## UDP-glucose 6-dehydrogenase (UGDH) in Gallus gallus

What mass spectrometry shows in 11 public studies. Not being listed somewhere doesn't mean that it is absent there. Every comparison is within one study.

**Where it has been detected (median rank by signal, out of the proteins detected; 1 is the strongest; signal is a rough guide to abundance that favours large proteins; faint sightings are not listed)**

  embryonic fibroblasts: #150 of 2300 (1 study)
  blood plasma: #230 of 660 (1 study)
  midbrain: #730 of 5800 (1 study)
  liver: #570 of 3300 (2 studies)
  skeletal muscle: #350 of 1000 (1 study)
  bursa of Fabricius (Gallus gallus with Reticuloendotheliosis virus): #870 of 5600 (1 study)
  DF-1 cells: #770 of 2800 (1 study)
  DT40 cells: #1100 of 5100 (2 studies, 730 to 1500)
  DF-1 cells (Gallus gallus with Infectious bursal disease virus): #940 of 2900 (1 study)
  brain: #2400 of 6300 (1 study)

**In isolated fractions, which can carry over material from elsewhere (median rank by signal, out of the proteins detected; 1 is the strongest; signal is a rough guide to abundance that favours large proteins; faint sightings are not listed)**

  pectoralis major muscle, sarcoplasmic reticulum: #500 of 1700 (1 study)
  DT40 cells, chromatin: #1200 of 4200 (1 study)